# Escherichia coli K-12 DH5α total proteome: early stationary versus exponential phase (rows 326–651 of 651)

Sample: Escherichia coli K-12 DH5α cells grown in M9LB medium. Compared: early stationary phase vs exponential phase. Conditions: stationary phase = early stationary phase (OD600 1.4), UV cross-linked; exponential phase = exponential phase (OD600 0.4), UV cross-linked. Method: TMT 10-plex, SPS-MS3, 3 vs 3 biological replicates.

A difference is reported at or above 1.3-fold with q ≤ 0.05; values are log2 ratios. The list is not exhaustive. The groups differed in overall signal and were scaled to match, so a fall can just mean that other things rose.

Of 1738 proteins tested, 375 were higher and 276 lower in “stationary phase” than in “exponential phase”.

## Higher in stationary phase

| Gene | Log2 ratio |
| --- | --- |
| metC | +0.8 |
| uspE | +0.8 |
| curA | +0.8 |
| ybeL | +0.8 |
| yeaG | +0.8 |
| ypfH | +0.8 |
| pgl | +0.8 |
| ygiN | +0.8 |
| yqjG | +0.8 |
| htpG | +0.8 |
| cdd | +0.8 |
| lsrB | +0.8 |
| yjdN | +0.8 |
| glnQ | +0.8 |
| deoB | +0.8 |
| dhaK | +0.8 |
| mltC | +0.8 |
| sodC | +0.8 |
| uspG | +0.8 |
| yjjU | +0.8 |
| groES | +0.8 |
| ymdB | +0.8 |
| yihD | +0.8 |
| metJ | +0.8 |
| cysK | +0.8 |
| fic | +0.8 |
| fumB | +0.8 |
| oppA | +0.8 |
| kch | +0.8 |
| grpE | +0.7 |
| yccU | +0.7 |
| qorA | +0.7 |
| ytfE | +0.7 |
| yjiN | +0.7 |
| yghA | +0.7 |
| yraR | +0.7 |
| yqcA | +0.7 |
| ygjR | +0.7 |
| galK | +0.7 |
| gpmI | +0.7 |
| ycaC | +0.7 |
| pyrB | +0.7 |
| sufS | +0.7 |
| deoA | +0.7 |
| osmC | +0.7 |
| deoC | +0.7 |
| yjbJ | +0.7 |
| ndh | +0.7 |
| talA | +0.7 |
| ygdI | +0.7 |
| poxB | +0.7 |
| yhbO | +0.7 |
| msyB | +0.7 |
| uxaC | +0.7 |
| gadX | +0.7 |
| ybjQ | +0.7 |
| lysU | +0.7 |
| ribB | +0.7 |
| malE | +0.7 |
| asnB | +0.7 |
| manZ | +0.7 |
| agaR | +0.7 |
| dhaM | +0.7 |
| ybhG | +0.7 |
| gpr | +0.7 |
| ybgS | +0.7 |
| sufC | +0.7 |
| gloB | +0.7 |
| tcyJ | +0.7 |
| hisJ | +0.7 |
| ubiF | +0.6 |
| yeaO | +0.6 |
| evgA | +0.6 |
| gsiA | +0.6 |
| mdtF | +0.6 |
| nagB | +0.6 |
| thrB | +0.6 |
| ybbA | +0.6 |
| mnaT | +0.6 |
| ycjX | +0.6 |
| cysH | +0.6 |
| yciO | +0.6 |
| artP | +0.6 |
| ybeD | +0.6 |
| hinT | +0.6 |
| acuI | +0.6 |
| artI | +0.6 |
| ivy | +0.6 |
| hslU | +0.6 |
| nrdF | +0.6 |
| nadK | +0.6 |
| ybeZ | +0.6 |
| yncE | +0.6 |
| ackA | +0.6 |
| hchA | +0.6 |
| ycjG | +0.6 |
| chrR | +0.6 |
| mdtA | +0.6 |
| chaB | +0.6 |
| dhaL | +0.6 |
| tcyN | +0.6 |
| mutM | +0.6 |
| tabA | +0.6 |
| yafC | +0.6 |
| yhhX | +0.6 |
| ydfG | +0.6 |
| yqfB | +0.6 |
| mraZ | +0.6 |
| pgi | +0.6 |
| rsmJ | +0.6 |
| pspE | +0.6 |
| ytfB | +0.6 |
| gsiB | +0.6 |
| deoR | +0.6 |
| ynjB | +0.6 |
| yiiM | +0.6 |
| fecA | +0.6 |
| psiF | +0.6 |
| pgk | +0.6 |
| nagA | +0.6 |
| lolB | +0.6 |
| ybiB | +0.6 |
| ahr | +0.6 |
| malP | +0.5 |
| yjdM | +0.5 |
| gapA | +0.5 |
| yhbS | +0.5 |
| mak | +0.5 |
| yeeZ | +0.5 |
| ldcA | +0.5 |
| tyrB | +0.5 |
| glpQ | +0.5 |
| oppD | +0.5 |
| thrC | +0.5 |
| ribC | +0.5 |
| otsA | +0.5 |
| nhaR | +0.5 |
| pykF | +0.5 |
| yaeP | +0.5 |
| ydhF | +0.5 |
| otsB | +0.5 |
| lamB | +0.5 |
| tonB | +0.5 |
| yfbR | +0.5 |
| menC | +0.5 |
| elaB | +0.5 |
| hslV | +0.5 |
| asmA | +0.5 |
| cysM | +0.5 |
| lpoB | +0.5 |
| amiD | +0.5 |
| yhhW | +0.5 |
| lptC | +0.5 |
| rraB | +0.5 |
| ybhP | +0.5 |
| prmC | +0.5 |
| yaeH | +0.5 |
| yidR | +0.5 |
| yihX | +0.5 |
| treA | +0.5 |
| yghU | +0.5 |
| ybgI | +0.5 |
| mlaA | +0.5 |
| yfcF | +0.5 |
| thrA | +0.5 |
| mtlA | +0.5 |
| tesA | +0.5 |
| yhjG | +0.5 |
| asd | +0.5 |
| potF | +0.5 |
| rihA | +0.5 |
| yeaD | +0.5 |
| mrr | +0.5 |
| araG | +0.5 |
| oppF | +0.5 |
| bfr | +0.5 |
| udp | +0.5 |
| erfK | +0.4 |
| yfbU | +0.4 |
| ahpF | +0.4 |
| dicA | +0.4 |
| fadH | +0.4 |
| hdhA | +0.4 |
| thiL | +0.4 |
| tam | +0.4 |
| pta | +0.4 |
| glxK | +0.4 |
| ychJ | +0.4 |
| bioA | +0.4 |
| yfcG | +0.4 |
| fepB | +0.4 |
| yqhD | +0.4 |
| bepA | +0.4 |
| astC | +0.4 |
| dcyD | +0.4 |
| corC | +0.4 |
| iaaA | +0.4 |
| msrP | +0.4 |
| cnoX | +0.4 |
| prlC | +0.4 |
| mug | +0.4 |
| gabD | +0.4 |
| hns | +0.4 |
| ydcL | +0.4 |
| frlR | +0.4 |
| mtgA | +0.4 |
| serA | +0.4 |
| cca | +0.4 |
| pflA | +0.4 |
| panB | +0.4 |
| rna | +0.4 |
| yajL | +0.4 |

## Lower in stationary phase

| Gene name | Log2 ratio |
| --- | --- |
| rpsT | -0.6 |
| rimO | -0.6 |
| nfuA | -0.5 |
| secY | -0.5 |
| loiP | -0.5 |
| gltA | -0.5 |
| ydjA | -0.5 |
| accC | -0.5 |
| yeiP | -0.5 |
| yegD | -0.5 |
| rpsS | -0.5 |
| atpD | -0.5 |
| tolQ | -0.5 |
| rne | -0.5 |
| yibF | -0.5 |
| tpx | -0.5 |
| yffB | -0.5 |
| speG | -0.5 |
| yieP | -0.5 |
| rfbB | -0.5 |
| nrdA | -0.5 |
| rhlE | -0.5 |
| fadR | -0.5 |
| lpdA | -0.5 |
| yidC | -0.5 |
| tsaB | -0.5 |
| trxB | -0.5 |
| ybiU | -0.5 |
| acs | -0.5 |
| rplN | -0.5 |
| purK | -0.5 |
| rpsJ | -0.5 |
| rplU | -0.5 |
| rplQ | -0.5 |
| dcrB | -0.5 |
| wbbK | -0.5 |
| purU | -0.5 |
| dppF | -0.5 |
| rpoC | -0.5 |
| ftsK | -0.5 |
| bioB | -0.5 |
| ispU | -0.5 |
| insH6 | -0.5 |
| yibL | -0.5 |
| nuoI | -0.5 |
| rluC | -0.5 |
| gnd | -0.5 |
| wzzB | -0.5 |
| nth | -0.5 |
| hemL | -0.5 |
| yhbW | -0.5 |
| rplY | -0.5 |
| tcyP | -0.5 |
| secF | -0.5 |
| rpmD | -0.4 |
| rpmB | -0.4 |
| rplJ | -0.4 |
| alaC | -0.4 |
| fkpB | -0.4 |
| rplT | -0.4 |
| mltA | -0.4 |
| tolA | -0.4 |
| wecG | -0.4 |
| tig | -0.4 |
| ydbK | -0.4 |
| secB | -0.4 |
| rsmA | -0.4 |
| uhpA | -0.4 |
| parE | -0.4 |
| btuB | -0.4 |
| rplS | -0.4 |
| folX | -0.4 |
| rimP | -0.4 |
| cueR | -0.4 |
| argT | -0.4 |
| tgt | -0.4 |
| rffG | -0.4 |
| yceD | -0.4 |
| tsaD | -0.4 |
| fdhE | -0.4 |
| puuC | -0.4 |
| mutS | -0.4 |
| trmA | -0.4 |
| rnb | -0.4 |
| rnd | -0.4 |
| rnc | -0.4 |
| tdh | -0.4 |
| rpsF | -0.4 |
| rplL | -0.4 |
| fiu | -0.4 |
| efp | -0.4 |
| rpsG | -0.4 |
| gpt | -0.4 |
| murA | -0.4 |
| panD | -0.4 |
| pyrH | -0.4 |
| pabB | -0.4 |
| truB | -0.4 |
| yfdH | -0.4 |
| pyrC | -0.4 |
| mlaD | -0.4 |
| wecC | -0.4 |
| barA | -0.4 |
| tolR | -0.4 |
| rplK | -0.4 |
| yciT | -0.4 |
| yfcD | -0.4 |
| speA | -0.4 |
| ansA | -0.4 |
| rplR | -0.4 |
| maeA | -0.4 |
| typA | -0.4 |
| nfo | -0.4 |
| apt | -0.4 |